## Rattus norvegicus Ssbp2, Single-stranded DNA binding protein 2 [A0ABK0LP81]

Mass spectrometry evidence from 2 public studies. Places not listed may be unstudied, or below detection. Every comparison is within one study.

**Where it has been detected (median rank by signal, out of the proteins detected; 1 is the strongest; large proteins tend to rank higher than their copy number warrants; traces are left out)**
- INS-1E cells  rank 3800 of 10000 (1 study)

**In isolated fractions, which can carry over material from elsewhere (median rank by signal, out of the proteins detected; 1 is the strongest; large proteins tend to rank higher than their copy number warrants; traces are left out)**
- INS-1E cells, nucleus  rank 2000 of 9300 (1 study)

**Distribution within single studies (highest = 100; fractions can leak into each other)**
- fractions of INS-1E cells: nucleus 100, membranes 40, whole 39, cytoplasm 32

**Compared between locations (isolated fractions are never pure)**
- cytoplasm vs total lysate, in Rattus norvegicus INS-1E cells: 1.7× lower (n=3)
- nucleus vs total lysate, in Rattus norvegicus INS-1E cells: 2.4× higher (n=3)

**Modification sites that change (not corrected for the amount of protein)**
- T339 phosphorylation (F1M3J3): hyperosmotic stress vs untreated, in differentiated rat L6 myotubes: 1.6× higher (n=3)